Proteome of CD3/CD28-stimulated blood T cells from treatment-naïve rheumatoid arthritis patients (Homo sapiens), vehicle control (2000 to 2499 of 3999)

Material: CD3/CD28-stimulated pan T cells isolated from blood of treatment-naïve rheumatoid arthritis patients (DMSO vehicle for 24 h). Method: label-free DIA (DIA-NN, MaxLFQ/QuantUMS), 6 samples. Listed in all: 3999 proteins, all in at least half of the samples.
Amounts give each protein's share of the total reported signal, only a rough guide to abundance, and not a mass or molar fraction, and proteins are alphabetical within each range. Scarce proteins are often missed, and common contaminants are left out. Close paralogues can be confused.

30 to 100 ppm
gene name,protein
ABHD16A,Phosphatidylserine lipase ABHD16A
ACADS,"Short-chain specific acyl-CoA dehydrogenase, mitochondrial"
ANO6,Anoctamin-6
ARHGAP30,Rho GTPase-activating protein 30
BAZ1A,Bromodomain adjacent to zinc finger domain protein 1A
BLVRB,Flavin reductase (NADPH)
CAMK2G,Calcium/calmodulin-dependent protein kinase type II subunit gamma
CAMK4,Calcium/calmodulin-dependent protein kinase type IV
CBR4,3-oxoacyl-[acyl-carrier-protein] reductase
CHD1,Chromodomain-helicase-DNA-binding protein 1
CIAPIN1,Anamorsin
CTNNBL1,Beta-catenin-like protein 1
CWF19L1,CWF19-like protein 1
DAP3,Small ribosomal subunit protein mS29
DDX49,Probable ATP-dependent RNA helicase DDX49
EIF2AK2,"Interferon-induced, double-stranded RNA-activated protein kinase"
ENO3,Beta-enolase
ERAP2,Endoplasmic reticulum aminopeptidase 2
ESF1,ESF1 homolog
FAF2,FAS-associated factor 2
FLNB,Filamin-B
FOXK1,Forkhead box protein K1
FUBP3,Far upstream element-binding protein 3
GALK1,Galactokinase
GHDC,GH3 domain-containing protein
GIMAP5,GTPase IMAP family member 5
GLG1,Golgi apparatus protein 1
GNL2,Nucleolar GTP-binding protein 2
GPX1,Glutathione peroxidase 1
GRAMD1A,Protein Aster-A
GRK6,G protein-coupled receptor kinase 6
GSK3A,Glycogen synthase kinase-3 alpha
GTF3C5,General transcription factor 3C polypeptide 5
GYG1,Glycogenin-1
HNRNPLL,Heterogeneous nuclear ribonucleoprotein L-like
HSD17B11,Estradiol 17-beta-dehydrogenase 11
ICAM1,Intercellular adhesion molecule 1
ITPR1,"Inositol 1,4,5-trisphosphate-gated calcium channel ITPR1"
JUND,Transcription factor JunD
KIF3A,Kinesin-like protein KIF3A
LYN,Tyrosine-protein kinase Lyn
MAD2L1,Mitotic spindle assembly checkpoint protein MAD2A
MBNL1,Muscleblind-like protein 1
MFAP1,Microfibrillar-associated protein 1
MMUT,"Methylmalonyl-CoA mutase, mitochondrial"
MRPL37,Large ribosomal subunit protein mL37
MRPL38,Large ribosomal subunit protein mL38
MRPS18B,Small ribosomal subunit protein mS40
MRPS9,Small ribosomal subunit protein uS9m
NCCRP1,F-box only protein 50
NDUFAF2,NADH dehydrogenase [ubiquinone] 1 alpha subcomplex assembly factor 2
NDUFB6,NADH dehydrogenase [ubiquinone] 1 beta subcomplex subunit 6
NELFA,Negative elongation factor A
NOP10,H/ACA ribonucleoprotein complex subunit 3
NUFIP2,FMR1-interacting protein NUFIP2
NUP107,Nuclear pore complex protein Nup107
OSGEP,tRNA N6-adenosine threonylcarbamoyltransferase
PDPR,"Pyruvate dehydrogenase phosphatase regulatory subunit, mitochondrial"
PFKFB3,"6-phosphofructo-2-kinase/fructose-2,6-bisphosphatase 3"
PGGT1B,Geranylgeranyl transferase type-1 subunit beta
PICALM,Phosphatidylinositol-binding clathrin assembly protein
PLPBP,Pyridoxal phosphate homeostasis protein
PMPCB,Mitochondrial-processing peptidase subunit beta
POLR2H,"DNA-directed RNA polymerases I, II, and III subunit RPABC3"
PPP3CC,Serine/threonine-protein phosphatase 2B catalytic subunit gamma isoform
PPP6R1,Serine/threonine-protein phosphatase 6 regulatory subunit 1
PRG2,Bone marrow proteoglycan
PSAT1,Phosphoserine aminotransferase
PSTPIP2,Proline-serine-threonine phosphatase-interacting protein 2
PTPN2,Tyrosine-protein phosphatase non-receptor type 2
Q6ZSR9,Uncharacterized protein FLJ45252
RAB3GAP2,Rab3 GTPase-activating protein non-catalytic subunit
RFC3,Replication factor C subunit 3
RNASEH2B,Ribonuclease H2 subunit B
RNPEP,Aminopeptidase B
ROCK2,Rho-associated protein kinase 2
RPS19BP1,Active regulator of SIRT1
RUFY1,RUN and FYVE domain-containing protein 1
SARS2,"Serine--tRNA ligase, mitochondrial"
SEC23IP,SEC23-interacting protein
SLX9,Ribosome biogenesis protein SLX9 homolog
SMARCD1,SWI/SNF-related matrix-associated actin-dependent regulator of chromatin subfamily D member 1
SNX9,Sorting nexin-9
STIM1,Stromal interaction molecule 1
SUPV3L1,"ATP-dependent RNA helicase SUPV3L1, mitochondrial"
TFIP11,Tuftelin-interacting protein 11
TM9SF4,Transmembrane 9 superfamily member 4
TMEM106B,Transmembrane protein 106B
TMT1A,Thiol S-methyltransferase TMT1A
TNFAIP3,Tumor necrosis factor alpha-induced protein 3
TPP1,Tripeptidyl-peptidase 1
TRIM22,E3 ubiquitin-protein ligase TRIM22
TRMT1,tRNA (guanine(26)-N(2))-dimethyltransferase
UBE2E3,Ubiquitin-conjugating enzyme E2 E3
UMPS,Uridine 5'-monophosphate synthase
USP9X,Ubiquitin carboxyl-terminal hydrolase 9X
UTP3,Something about silencing protein 10
VNN1,Pantetheinase

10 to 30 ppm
symbol,protein
AAK1,AP2-associated protein kinase 1
AASDHPPT,L-aminoadipate-semialdehyde dehydrogenase-phosphopantetheinyl transferase
ABCD3,ATP-binding cassette sub-family D member 3
ABCF3,ATP-binding cassette sub-family F member 3
ABRAXAS2,BRISC complex subunit Abraxas 2
ABT1,Activator of basal transcription 1
ACAP2,"Arf-GAP with coiled-coil, ANK repeat and PH domain-containing protein 2"
ACO1,Cytoplasmic aconitate hydratase
ACSL1,Long-chain-fatty-acid--CoA ligase 1
ACSL3,Fatty acid CoA ligase Acsl3
ACSL5,Long-chain-fatty-acid--CoA ligase 5
ACTR1B,Beta-centractin
ADGRE5,Adhesion G protein-coupled receptor E5
ADNP,Activity-dependent neuroprotector homeobox protein
ADPGK,ADP-dependent glucokinase
AGAP2,"Arf-GAP with GTPase, ANK repeat and PH domain-containing protein 2"
AGL,Glycogen debranching enzyme
AGO1,Protein argonaute-1
ALAD,Delta-aminolevulinic acid dehydratase
ALDH6A1,"Methylmalonate-semialdehyde/malonate-semialdehyde dehydrogenase [acylating], mitochondrial"
ALG5,Dolichyl-phosphate beta-glucosyltransferase
AMY1B/AMY1C/AMY1A/…,Alpha-amylase 1B
ANKRD44,Serine/threonine-protein phosphatase 6 regulatory ankyrin repeat subunit B
ANXA3,Annexin A3
AP1S1,AP-1 complex subunit sigma-1A
ARHGEF7,Rho guanine nucleotide exchange factor 7
ARIH1,E3 ubiquitin-protein ligase ARIH1
ARL2,ADP-ribosylation factor-like protein 2
ARL6IP4,ADP-ribosylation factor-like protein 6-interacting protein 4
ARPC1A,Actin-related protein 2/3 complex subunit 1A
ARRB2,Beta-arrestin-2
ASCC3,Activating signal cointegrator 1 complex subunit 3
ATAD3B,ATPase family AAA domain-containing protein 3B
ATE1,Arginyl-tRNA--protein transferase 1
ATM,Serine-protein kinase ATM
ATP13A1,Endoplasmic reticulum transmembrane helix translocase
ATP5MG,"ATP synthase F(0) complex subunit g, mitochondrial"
ATP6V1C1,V-type proton ATPase subunit C 1
AUP1,Lipid droplet-regulating VLDL assembly factor AUP1
BAG5,BAG family molecular chaperone regulator 5
BAG6,Large proline-rich protein BAG6
BDH1,"D-beta-hydroxybutyrate dehydrogenase, mitochondrial"
BRCC3,Lys-63-specific deubiquitinase BRCC36
BRD2,Bromodomain-containing protein 2
BTN3A3,Butyrophilin subfamily 3 member A3
C1orf174,UPF0688 protein C1orf174
CARM1,Histone-arginine methyltransferase CARM1
CARMIL2,"Capping protein, Arp2/3 and myosin-I linker protein 2"
CCDC25,Coiled-coil domain-containing protein 25
CD226,CD226 antigen
CD2BP2,CD2 antigen cytoplasmic tail-binding protein 2
CD4,T-cell surface glycoprotein CD4
CD46,Membrane cofactor protein
CD7,T-cell antigen CD7
CDC40,Pre-mRNA-processing factor 17
CDC73,Parafibromin
CDK7,Cyclin-dependent kinase 7
CDK9,Cyclin-dependent kinase 9
CGGBP1,CGG triplet repeat-binding protein 1
CHAMP1,Chromosome alignment-maintaining phosphoprotein 1
CHEK1,Serine/threonine-protein kinase Chk1
CHID1,Chitinase domain-containing protein 1
CHMP7,Charged multivesicular body protein 7
CISD2,CDGSH iron-sulfur domain-containing protein 2
CKAP4,Cytoskeleton-associated protein 4
CLASP1,CLIP-associating protein 1
CLEC3B,Tetranectin
CLPX,"ATP-dependent clpX-like chaperone, mitochondrial"
CMPK1,UMP-CMP kinase
CMSS1,Protein CMSS1
CMTR1,Cap-specific mRNA (nucleoside-2'-O-)-methyltransferase 1
COASY,Bifunctional coenzyme A synthase
COL3A1,Collagen alpha-1(III) chain
COL6A1,Collagen alpha-1(VI) chain
COMT,Catechol O-methyltransferase
COX20,"Cytochrome c oxidase assembly protein COX20, mitochondrial"
CPPED1,Serine/threonine-protein phosphatase CPPED1
CRKL,Crk-like protein
CSNK1D,Casein kinase I isoform delta
CSTF1,Cleavage stimulation factor subunit 1
CTSC,Dipeptidyl peptidase 1
CTSS,Cathepsin S
CTSZ,Cathepsin Z
CUL4B,Cullin-4B
CWC15,Spliceosome-associated protein CWC15 homolog
CYBA,Cytochrome b-245 light chain
CYBB,NADPH oxidase 2
CYP20A1,Cytochrome P450 20A1
CYP51A1,Lanosterol 14-alpha demethylase
CYTH1,Cytohesin-1
DCAF1,DDB1- and CUL4-associated factor 1
DCUN1D5,DCN1-like protein 5
DDX10,Probable ATP-dependent RNA helicase DDX10
DDX20,Probable ATP-dependent RNA helicase DDX20
DDX50,ATP-dependent RNA helicase DDX50
DENND2D,DENN domain-containing protein 2D
DERA,Deoxyribose-phosphate aldolase
DES,Desmin
DHX16,Pre-mRNA-splicing factor ATP-dependent RNA helicase DHX16
DHX8,ATP-dependent RNA helicase DHX8
DIDO1,Death-inducer obliterator 1
DNAJB12,DnaJ homolog subfamily B member 12
DNAJB6,DnaJ homolog subfamily B member 6
DNAJC11,DnaJ homolog subfamily C member 11
DNAJC2,DnaJ homolog subfamily C member 2
DNAJC21,DnaJ homolog subfamily C member 21
DOCK11,Dedicator of cytokinesis protein 11
DPF2,Zinc finger protein ubi-d4
DPP4,Dipeptidyl peptidase 4
DTD1,D-aminoacyl-tRNA deacylase 1
DYNLT3,Dynein light chain Tctex-type 3
ECI2,Enoyl-CoA delta isomerase 2
EIF2B3,Translation initiation factor eIF2B subunit gamma
EIF2B4,Translation initiation factor eIF2B subunit delta
EIF3J,Eukaryotic translation initiation factor 3 subunit J
ELP1,Elongator complex protein 1
EMC1,ER membrane protein complex subunit 1
EPHX2,Bifunctional epoxide hydrolase 2
ETHE1,"Persulfide dioxygenase ETHE1, mitochondrial"
EXOC1,Exocyst complex component 1
EXOC4,Exocyst complex component 4
EXOSC3,Exosome complex component RRP40
F10,Coagulation factor X
FAM50A,Protein FAM50A
FBXO22,F-box only protein 22
FCER2,Low affinity immunoglobulin epsilon Fc receptor
FDXR,"NADPH:adrenodoxin oxidoreductase, mitochondrial"
FHOD1,FH1/FH2 domain-containing protein 1
FLAD1,FAD synthase
FLYWCH2,FLYWCH family member 2
FOXP1,Forkhead box protein P1
FTSJ1,tRNA (cytidine(32)/guanosine(34)-2'-O)-methyltransferase
FXR2,RNA-binding protein FXR2
GAPVD1,GTPase-activating protein and VPS9 domain-containing protein 1
GATAD2B,Transcriptional repressor p66-beta
GBF1,Golgi-specific brefeldin A-resistance guanine nucleotide exchange factor 1
GCDH,"Glutaryl-CoA dehydrogenase, mitochondrial"
GCLM,Glutamate--cysteine ligase regulatory subunit
GHITM,Growth hormone-inducible transmembrane protein
GIMAP8,GTPase IMAP family member 8
GMIP,GEM-interacting protein
GMPPA,Mannose-1-phosphate guanylyltransferase regulatory subunit alpha
GNL3L,Guanine nucleotide-binding protein-like 3-like protein
GNLY,Granulysin
GOLGB1,Golgin subfamily B member 1
GOLPH3,Golgi phosphoprotein 3
GPAT4,Glycerol-3-phosphate acyltransferase 4
GRIPAP1,GRIP1-associated protein 1
GSS,Glutathione synthetase
GTF2F1,General transcription factor IIF subunit 1
GTPBP1,GTP-binding protein 1
GZMM,Granzyme M
HAL,Histidine ammonia-lyase
HAUS6,HAUS augmin-like complex subunit 6
HBS1L,HBS1-like protein
HDHD5,Haloacid dehalogenase-like hydrolase domain-containing 5
HIBCH,"3-hydroxyisobutyryl-CoA hydrolase, mitochondrial"
HPSE,Heparanase
HSDL2,Hydroxysteroid dehydrogenase-like protein 2
HSPA14,Heat shock 70 kDa protein 14
HTATIP2,Protein HTATIP2
IGF2R,Cation-independent mannose-6-phosphate receptor
ILVBL,2-hydroxyacyl-CoA lyase 2
IRF3,Interferon regulatory factor 3
ISOC1,Isochorismatase domain-containing protein 1
ITPR3,"Inositol 1,4,5-trisphosphate-gated calcium channel ITPR3"
JAGN1,Protein jagunal homolog 1
JMJD6,Bifunctional arginine demethylase and lysyl-hydroxylase JMJD6
KDM1A,Lysine-specific histone demethylase 1A
KLC1,Kinesin light chain 1
KPNA4,Importin subunit alpha-3
LAG3,Lymphocyte activation gene 3 protein
LAMP2,Lysosome-associated membrane glycoprotein 2
LARP4B,La-related protein 4B
LEF1,Lymphoid enhancer-binding factor 1
LEMD2,LEM domain-containing protein 2
LEMD3,Inner nuclear membrane protein Man1
LENG8,Leukocyte receptor cluster member 8
LIN7C,Protein lin-7 homolog C
LMF2,Lipase maturation factor 2
LNPEP,Leucyl-cystinyl aminopeptidase
LRRC8C,Volume-regulated anion channel subunit LRRC8C
LSM12,Protein LSM12
LTV1,Protein LTV1 homolog
LUC7L,Putative RNA-binding protein Luc7-like 1
MAD1L1,Mitotic spindle assembly checkpoint protein MAD1
MAP4K1,Mitogen-activated protein kinase kinase kinase kinase 1
MAP7D1,MAP7 domain-containing protein 1
MAPK13,Mitogen-activated protein kinase 13
MAPK14,Mitogen-activated protein kinase 14
MAX,Protein max
MBD2,Methyl-CpG-binding domain protein 2
MCCC1,"Methylcrotonoyl-CoA carboxylase subunit alpha, mitochondrial"
MCMBP,Mini-chromosome maintenance complex-binding protein
MFN2,Mitofusin-2
MIDEAS,Mitotic deacetylase-associated SANT domain protein
MMP8,Neutrophil collagenase
MNDA,Myeloid cell nuclear differentiation antigen
MOB4,MOB-like protein phocein
MRPL2,Large ribosomal subunit protein uL2m
MRPL20,Large ribosomal subunit protein bL20m
MRPL24,Large ribosomal subunit protein uL24m
MRPL3,Large ribosomal subunit protein uL3m
MRPL44,Large ribosomal subunit protein mL44
MRPL45,Large ribosomal subunit protein mL45
MRPL58,Large ribosomal subunit protein mL62
MRPS26,Small ribosomal subunit protein mS26
MRPS31,Small ribosomal subunit protein mS31
MRPS5,Small ribosomal subunit protein uS5m
MRPS7,Small ribosomal subunit protein uS7m
MRRF,"Ribosome-recycling factor, mitochondrial"
MS4A1,B-lymphocyte antigen CD20
MT-CO2,Cytochrome c oxidase subunit 2
MTERF3,"Transcription termination factor 3, mitochondrial"
MX2,Interferon-induced GTP-binding protein Mx2
MYADM,Myeloid-associated differentiation marker
MYLK,"Myosin light chain kinase, smooth muscle"
NAA25,"N-alpha-acetyltransferase 25, NatB auxiliary subunit"
NACC1,Nucleus accumbens-associated protein 1
NADSYN1,Glutamine-dependent NAD(+) synthetase
NAPA,Alpha-soluble NSF attachment protein
NAPRT,Nicotinate phosphoribosyltransferase
NCAPD2,Condensin complex subunit 1
NCBP3,Nuclear cap-binding protein subunit 3
NCOA5,Nuclear receptor coactivator 5
NDRG1,Protein NDRG1
NDUFB5,"NADH dehydrogenase [ubiquinone] 1 beta subcomplex subunit 5, mitochondrial"
NEDD8,Ubiquitin-like protein NEDD8
NIF3L1,NIF3-like protein 1
NIPSNAP2,Protein NipSnap homolog 2
NMT2,Glycylpeptide N-tetradecanoyltransferase 2
NOC4L,Nucleolar complex protein 4 homolog
NOL7,U3 small nucleolar RNA-associated protein NOL7
NRM,Nurim
NUDT16L1,Tudor-interacting repair regulator protein
NUP35,Nucleoporin NUP35
NUP37,Nucleoporin Nup37
NUP54,Nucleoporin p54
NUP58,Nucleoporin p58/p45
NVL,Nuclear valosin-containing protein-like
OAS3,2'-5'-oligoadenylate synthase 3
PAAF1,Proteasomal ATPase-associated factor 1
PACS1,Phosphofurin acidic cluster sorting protein 1
PAF1,RNA polymerase II-associated factor 1 homolog
PARP14,Protein mono-ADP-ribosyltransferase PARP14
PAXX,Protein PAXX
PCK2,"Phosphoenolpyruvate carboxykinase [GTP], mitochondrial"
PERP,p53 apoptosis effector related to PMP-22
PEX11B,Peroxisomal membrane protein 11B
PGRMC2,Membrane-associated progesterone receptor component 2
PHF23,PHD finger protein 23
PIK3R4,Phosphoinositide 3-kinase regulatory subunit 4
PIN1,Peptidyl-prolyl cis-trans isomerase NIMA-interacting 1
PINX1,PIN2/TERF1-interacting telomerase inhibitor 1
PLCG1,"1-phosphatidylinositol 4,5-bisphosphate phosphodiesterase gamma-1"
PLEKHF1,Pleckstrin homology domain-containing family F member 1
POGZ,Pogo transposable element with ZNF domain
POLDIP2,Polymerase delta-interacting protein 2
POLR1A,DNA-directed RNA polymerase I subunit RPA1
POLR1B,DNA-directed RNA polymerase I subunit RPA2
POLR1F,DNA-directed RNA polymerase I subunit RPA43
POLR2E,"DNA-directed RNA polymerases I, II, and III subunit RPABC1"
PPIG,Peptidyl-prolyl cis-trans isomerase G
PPIH,Peptidyl-prolyl cis-trans isomerase H
PPM1B,Protein phosphatase 1B
PPP1R21,Protein phosphatase 1 regulatory subunit 21
PPP1R8,Nuclear inhibitor of protein phosphatase 1
PPP6R3,Serine/threonine-protein phosphatase 6 regulatory subunit 3
PQBP1,Polyglutamine-binding protein 1
PRKAA1,5'-AMP-activated protein kinase catalytic subunit alpha-1
PRKRIP1,PRKR-interacting protein 1
PRNP,Major prion protein
PROS1,Vitamin K-dependent protein S
PRP4K,Serine/threonine-protein kinase PRP4 homolog
PRPSAP1,Phosphoribosyl pyrophosphate synthase-associated protein 1
PRRC1,Protein PRRC1
PSD4,PH and SEC7 domain-containing protein 4
PTCD3,Small ribosomal subunit protein mS39
PTDSS1,Phosphatidylserine synthase 1
PTER,N-acetyltaurine hydrolase
PTK2B,Protein-tyrosine kinase 2-beta
PTPA,Serine/threonine-protein phosphatase 2A activator
PTRH2,"Peptidyl-tRNA hydrolase 2, mitochondrial"
PUM1,Pumilio homolog 1
PURB,Transcriptional regulator protein Pur-beta
PUS7,Pseudouridylate synthase 7 homolog
PWP1,Periodic tryptophan protein 1 homolog
PYGL,"Glycogen phosphorylase, liver form"
QTRT1,Queuine tRNA-ribosyltransferase catalytic subunit 1
RAB5B,Ras-related protein Rab-5B
RALB,Ras-related protein Ral-B
RAP2B,Ras-related protein Rap-2b
RASSF5,Ras association domain-containing protein 5
RBBP5,Retinoblastoma-binding protein 5
RBM15,RNA-binding protein 15
RBM5,RNA-binding protein 5
RBM6,RNA-binding protein 6
RBMS1,"RNA-binding motif, single-stranded-interacting protein 1"
RCSD1,CapZ-interacting protein
RFC1,Replication factor C subunit 1
RGPD5,RANBP2-like and GRIP domain-containing protein 5/6
RGS10,Regulator of G-protein signaling 10
RHOT2,Mitochondrial Rho GTPase 2
RIF1,Telomere-associated protein RIF1
RIGI,Antiviral innate immune response receptor RIG-I
RIOK2,Serine/threonine-protein kinase RIO2
RNF20,E3 ubiquitin-protein ligase BRE1A
RNF40,E3 ubiquitin-protein ligase BRE1B
RPP30,Ribonuclease P protein subunit p30
RPRD2,Regulation of nuclear pre-mRNA domain-containing protein 2
RRAGA,Ras-related GTP-binding protein A
RRAS2,Ras-related protein R-Ras2
RRBP1,Ribosome-binding protein 1
RSRC2,Arginine/serine-rich coiled-coil protein 2
SAP30BP,SAP30-binding protein
SBF1,Myotubularin-related protein 5
SCAF4,SR-related and CTD-associated factor 4
SCYL1,N-terminal kinase-like protein
SEC11C,Signal peptidase complex catalytic subunit SEC11C
SEC63,Translocation protein SEC63 homolog
SERPINB8,Serpin B8
SH2D2A,SH2 domain-containing protein 2A
SH3GLB1,Endophilin-B1
SKAP1,Src kinase-associated phosphoprotein 1
SKIC8,Superkiller complex protein 8
SLC16A3,Monocarboxylate transporter 4
SLC25A13,"Electrogenic aspartate/glutamate antiporter SLC25A13, mitochondrial"
SLC29A1,Equilibrative nucleoside transporter 1
SLC43A3,Equilibrative nucleobase transporter 1
SLC44A2,Choline transporter-like protein 2
SMAD2,Mothers against decapentaplegic homolog 2
SMARCA2,SWI/SNF-related matrix-associated actin-dependent regulator of chromatin subfamily A member 2
SMARCAD1,SWI/SNF-related matrix-associated actin-dependent regulator of chromatin subfamily A containing DEAD/H box 1
SMARCE1,SWI/SNF-related matrix-associated actin-dependent regulator of chromatin subfamily E member 1
SMC2,Structural maintenance of chromosomes protein 2
SMC4,Structural maintenance of chromosomes protein 4
SMN1,Survival motor neuron protein
SMS,Spermine synthase
SNX12,Sorting nexin-12
SNX3,Sorting nexin-3
SORD,Sorbitol dehydrogenase
SPTB,"Spectrin beta chain, erythrocytic"
SPTLC1,Serine palmitoyltransferase 1
SQSTM1,Sequestosome-1
STAT4,Signal transducer and activator of transcription 4
STRN,Striatin
SUGP1,SURP and G-patch domain-containing protein 1
SYF2,Pre-mRNA-splicing factor SYF2
SYMPK,Symplekin
SYNGR2,Synaptogyrin-2
TACO1,Translational activator of cytochrome c oxidase 1
TAOK3,Serine/threonine-protein kinase TAO3
TBC1D15,TBC1 domain family member 15
TBK1,Serine/threonine-protein kinase TBK1
TBP,TATA-box-binding protein
TBX21,T-box transcription factor TBX21
TERF2,Telomeric repeat-binding factor 2
TERF2IP,Telomeric repeat-binding factor 2-interacting protein 1
TGFBI,Transforming growth factor-beta-induced protein ig-h3
THOC1,THO complex subunit 1
THOC3,THO complex subunit 3
TIA1,Cytotoxic granule associated RNA binding protein TIA1
TIGAR,"Fructose-2,6-bisphosphatase TIGAR"
TIPRL,TIP41-like protein
TMEM192,Transmembrane protein 192
TMEM205,Transmembrane protein 205
TMEM50A,Transmembrane protein 50A
TMEM70,"Transmembrane protein 70, mitochondrial"
TMX2,Thioredoxin-related transmembrane protein 2
TNFSF14,Tumor necrosis factor ligand superfamily member 14
TOE1,Target of EGR1 protein 1
TOMM34,Mitochondrial import receptor subunit TOM34
TPD52L2,Tumor protein D54
TRAM1,Translocating chain-associated membrane protein 1
TRAPPC4,Trafficking protein particle complex subunit 4
TRNT1,"CCA tRNA nucleotidyltransferase 1, mitochondrial"
TTC4,Tetratricopeptide repeat protein 4
TUBG1,Tubulin gamma-1 chain
TWF1,Twinfilin-1
TXLNG,Gamma-taxilin
UBA7,Ubiquitin-like modifier-activating enzyme 7
UBAC2,Ubiquitin-associated domain-containing protein 2
UBE2Z,Ubiquitin-conjugating enzyme E2 Z
UNG,Uracil-DNA glycosylase
UPP1,Uridine phosphorylase 1
USP15,Ubiquitin carboxyl-terminal hydrolase 15
USP16,Ubiquitin carboxyl-terminal hydrolase 16
USP24,Ubiquitin carboxyl-terminal hydrolase 24
USP47,Ubiquitin carboxyl-terminal hydrolase 47
UTP20,Small subunit processome component 20 homolog
VAC14,Protein VAC14 homolog
VAT1,Synaptic vesicle membrane protein VAT-1 homolog
VPS33A,Vacuolar protein sorting-associated protein 33A
VPS4A,Vacuolar protein sorting-associated protein 4A
VTI1B,Vesicle transport through interaction with t-SNAREs homolog 1B
VWF,von Willebrand factor
YKT6,Synaptobrevin homolog YKT6
YTHDC1,YTH domain-containing protein 1
ZC3H11A,Zinc finger CCCH domain-containing protein 11A
ZC3H14,Zinc finger CCCH domain-containing protein 14
ZC3H18,Zinc finger CCCH domain-containing protein 18
ZGPAT,Zinc finger CCCH-type with G patch domain-containing protein